## Cer 18:1;2O/24:2

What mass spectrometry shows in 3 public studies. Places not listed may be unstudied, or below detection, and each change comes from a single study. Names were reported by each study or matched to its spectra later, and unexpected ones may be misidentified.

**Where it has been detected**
- whole body (Haemonchus contortus) — 1 study
- stool (Homo sapiens) — 1 study
- bone marrow myeloid cells (Mus musculus) — 1 study